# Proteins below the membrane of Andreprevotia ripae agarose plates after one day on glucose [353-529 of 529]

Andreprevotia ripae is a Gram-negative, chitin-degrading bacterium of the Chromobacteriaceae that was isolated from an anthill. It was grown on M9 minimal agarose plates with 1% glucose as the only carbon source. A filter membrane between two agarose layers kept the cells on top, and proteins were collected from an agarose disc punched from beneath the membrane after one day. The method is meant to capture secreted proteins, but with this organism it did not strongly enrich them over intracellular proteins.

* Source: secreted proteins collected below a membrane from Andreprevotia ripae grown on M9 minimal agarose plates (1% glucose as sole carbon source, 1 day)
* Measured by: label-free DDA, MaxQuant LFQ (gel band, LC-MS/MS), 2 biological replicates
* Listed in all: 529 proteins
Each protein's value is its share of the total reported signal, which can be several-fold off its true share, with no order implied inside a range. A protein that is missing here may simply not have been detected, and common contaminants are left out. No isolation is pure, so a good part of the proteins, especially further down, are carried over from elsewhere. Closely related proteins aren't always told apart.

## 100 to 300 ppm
id,protein_name
IGB42_00065,Anhydro-N-acetylmuramic acid kinase
IGB42_00074,Amidophosphoribosyltransferase
IGB42_00078,Acetyl-coenzyme A carboxylase carboxyl transferase subunit beta
IGB42_00093,Orotidine 5-phosphate decarboxylase
IGB42_00118,N-acetylglucosaminyl-diphospho-decaprenol L-rhamnosyltransferase
IGB42_00139,putative inorganic polyphosphate/ATP-NAD kinase
IGB42_00170,Sulfite reductase [ferredoxin]
IGB42_00326,Peptidyl-prolyl cis-trans isomerase D
IGB42_00340,GTP cyclohydrolase 1
IGB42_00525,Methyl-accepting chemotaxis protein PctC
IGB42_00559,Chorismate synthase
IGB42_00612,Chitinase D precursor
IGB42_00677,Cytochrome c1 precursor
IGB42_00687,Chemotaxis protein CheA
IGB42_00834,Periplasmic dipeptide transport protein precursor
IGB42_00900,Membrane fusogenic activity
IGB42_01009,Ribulose-phosphate 3-epimerase
IGB42_01069,LL-diaminopimelate aminotransferase
IGB42_01139,Methionine--tRNA ligase
IGB42_01158,Phosphoserine aminotransferase
IGB42_01233,Nucleoside diphosphate kinase
IGB42_01235,Phosphoserine phosphatase
IGB42_01292,Response regulator protein TodT
IGB42_01355,Chemotaxis protein CheY
IGB42_01442,Chitinase A1 precursor
IGB42_01697,Catalase HPII
IGB42_01759,Penicillin-binding protein 1A
IGB42_02116,Anaerobic regulatory protein
IGB42_02119,Dihydroneopterin aldolase
IGB42_02221,Lysine--tRNA ligase
IGB42_02347,Glutamate--tRNA ligase
IGB42_02401,hypothetical protein
IGB42_02408,Pyridoxal phosphate phosphatase YigL
IGB42_02431,Acetyl-coenzyme A synthetase
IGB42_02514,Glycogen synthase
IGB42_02737,outer membrane lipoprotein
IGB42_02774,Superoxide dismutase
IGB42_02781,RNA polymerase sigma factor RpoD
IGB42_02863,Hydroperoxy fatty acid reductase gpx1
IGB42_02873,ATP-dependent zinc metalloprotease FtsH
IGB42_02913,Linear gramicidin synthase subunit B
IGB42_03022,Cysteine synthase
IGB42_03066,CNP1-like family protein
IGB42_03085,Tautomerase enzyme
IGB42_03122,Stringent starvation protein A
IGB42_03131,tRNA uridine 5-carboxymethylaminomethyl modification enzyme MnmG
IGB42_03162,Polyphosphate kinase
IGB42_03260,Adenosine kinase
IGB42_03451,Cystathionine beta-lyase PatB
IGB42_03473,UDP-glucose 4-epimerase
IGB42_03519,Thiazole synthase
IGB42_03644,hypothetical protein
IGB42_03712,30S ribosomal protein S11
IGB42_03713,30S ribosomal protein S13
IGB42_03716,50S ribosomal protein L15
IGB42_03726,30S ribosomal protein S17
IGB42_03774,Single-stranded DNA-binding protein
IGB42_03826,3-isopropylmalate dehydratase small subunit 1
IGB42_03908,Translation initiation factor IF-1
IGB42_04117,LPS-assembly lipoprotein RlpB
IGB42_04197,Biopolymer transport protein ExbB
IGB42_04291,hypothetical protein

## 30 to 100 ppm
gene_or_accession,name
IGB42_00019,Lipopolysaccharide export system ATP-binding protein LptB
IGB42_00072,Chitinase A1 precursor
IGB42_00101,Phospho-2-dehydro-3-deoxyheptonate aldolase
IGB42_00115,Flagellar hook-associated protein 2
IGB42_00124,UTP--glucose-1-phosphate uridylyltransferase
IGB42_00136,Chitinase A1 precursor
IGB42_00263,Nucleoid-associated protein YbaB
IGB42_00352,Long-chain-fatty-acid--CoA ligase
IGB42_00355,Succinyl-diaminopimelate desuccinylase
IGB42_00475,Glycosyl hydrolase family 10
IGB42_00549,UDP-4-amino-4-deoxy-L-arabinose--oxoglutarate aminotransferase
IGB42_00552,Bifunctional polymyxin resistance protein ArnA
IGB42_00556,putative oxidoreductase YciK
IGB42_00571,Glutamine transport ATP-binding protein GlnQ
IGB42_00579,Ribosomal RNA small subunit methyltransferase B
IGB42_00613,putative bifunctional chitinase/lysozyme precursor
IGB42_00625,Multidrug resistance protein MdtA precursor
IGB42_00629,Arabinose 5-phosphate isomerase KdsD
IGB42_00686,Copper homeostasis protein CutC
IGB42_00727,Imidazoleglycerol-phosphate dehydratase
IGB42_00753,putative phospholipid-binding lipoprotein MlaA precursor
IGB42_00773,Phosphoenolpyruvate-protein phosphotransferase
IGB42_00804,Ferrichrome receptor FcuA precursor
IGB42_00830,NADP-dependent alcohol dehydrogenase C
IGB42_00880,Cell division protein FtsZ
IGB42_00881,Cell division protein FtsA
IGB42_00884,UDP-N-acetylmuramate--L-alanine ligase
IGB42_00887,UDP-N-acetylmuramoylalanine--D-glutamate ligase
IGB42_00916,Arsenate reductase
IGB42_01027,Dihydrolipoyl dehydrogenase
IGB42_01056,Riboflavin biosynthesis protein RibD
IGB42_01062,Hypoxanthine phosphoribosyltransferase
IGB42_01095,Signal peptidase I
IGB42_01096,Elongation factor 4
IGB42_01130,Holliday junction DNA helicase RuvB
IGB42_01161,DNA gyrase subunit A
IGB42_01167,Modulator of FtsH protease HflK
IGB42_01219,ATP phosphoribosyltransferase regulatory subunit
IGB42_01221,Modulator of FtsH protease HflC
IGB42_01228,Histidine--tRNA ligase
IGB42_01252,hypothetical protein
IGB42_01253,Zinc-type alcohol dehydrogenase-like protein
IGB42_01259,hypothetical protein
IGB42_01311,Gram-negative bacterial tonB protein
IGB42_01337,Acetyl-coenzyme A carboxylase carboxyl transferase subunit alpha
IGB42_01338,Flagellar assembly factor FliW
IGB42_01357,Chemotaxis protein CheA
IGB42_01359,hypothetical protein
IGB42_01474,hypothetical protein
IGB42_01515,putative FAD-linked oxidoreductase
IGB42_01617,Methyl-accepting chemotaxis protein 4
IGB42_01633,Maltose/maltodextrin import ATP-binding protein MalK
IGB42_01705,Sulfate/thiosulfate import ATP-binding protein CysA
IGB42_01733,Acetolactate synthase isozyme 3 small subunit
IGB42_01748,2-isopropylmalate synthase
IGB42_01752,3-dehydroquinate synthase
IGB42_02123,Anthranilate phosphoribosyltransferase
IGB42_02128,NADP-dependent malic enzyme
IGB42_02139,Glucose / Sorbosone dehydrogenase
IGB42_02151,Septum site-determining protein MinC
IGB42_02154,Phosphoenolpyruvate synthase
IGB42_02160,Succinylglutamate desuccinylase
IGB42_02177,hypothetical protein
IGB42_02282,hypothetical protein
IGB42_02383,General stress protein 69
IGB42_02388,hypothetical protein
IGB42_02478,Carboxymethylenebutenolidase
IGB42_02505,Cysteine desulfurase
IGB42_02526,L-arabinose transport system permease protein AraQ
IGB42_02532,hypothetical protein
IGB42_02590,tRNA-modifying protein YgfZ
IGB42_02682,S-adenosylmethionine:tRNA ribosyltransferase-isomerase
IGB42_02779,Yqey-like protein
IGB42_02790,putative sugar-binding periplasmic protein precursor
IGB42_02818,50S ribosomal protein L31 type B
IGB42_02824,hypothetical protein
IGB42_02830,3-oxoacyl-[acyl-carrier-protein] reductase FabG
IGB42_02869,Transcription elongation factor GreA
IGB42_02887,NADH-quinone oxidoreductase subunit C 1
IGB42_02969,hypothetical protein
IGB42_03130,Polyphosphate glucokinase
IGB42_03134,putative chromosome-partitioning protein ParB
IGB42_03144,Bifunctional protein GlmU
IGB42_03148,putative bifunctional chitinase/lysozyme precursor
IGB42_03150,L-allo-threonine aldolase
IGB42_03166,Putative uroporphyrinogen-III C-methyltransferase
IGB42_03168,Porphobilinogen deaminase
IGB42_03173,putative FAD-linked oxidoreductase
IGB42_03236,DNA gyrase subunit B
IGB42_03317,Protein-L-isoaspartate O-methyltransferase
IGB42_03330,Type II secretion system protein E
IGB42_03523,Guanylate kinase
IGB42_03538,hypothetical protein
IGB42_03595,Protein-export protein SecB
IGB42_03618,Response regulator PleD
IGB42_03632,Late embryogenesis abundant protein
IGB42_03707,"Bis(5-nucleosyl)-tetraphosphatase, symmetrical"
IGB42_03722,30S ribosomal protein S14
IGB42_03748,3-oxoacyl-[acyl-carrier-protein] synthase 3
IGB42_03773,Putative methyl-accepting chemotaxis protein YoaH
IGB42_03788,"2,3-bisphosphoglycerate-independent phosphoglycerate mutase"
IGB42_03803,Membrane-bound lysozyme-inhibitor of c-type lysozyme
IGB42_03916,HDOD domain protein
IGB42_04015,Xylulose-5-phosphate phosphoketolase
IGB42_04116,Leucine--tRNA ligase
IGB42_04172,Carbohydrate binding domain protein
IGB42_04227,heat shock protein GrpE

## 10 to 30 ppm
gene_or_accession,protein
IGB42_00487,D-ribose-binding periplasmic protein precursor
IGB42_00501,N-acetylneuraminate epimerase
IGB42_01105,ATP-dependent helicase/nuclease subunit A
IGB42_03034,RNA polymerase-binding transcription factor DksA
IGB42_03288,Dihydrolipoyl dehydrogenase

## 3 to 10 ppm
gene_or_accession,protein_name
IGB42_00846,Chitinase class I
IGB42_02136,PrkA AAA domain protein
IGB42_02427,Chitinase C precursor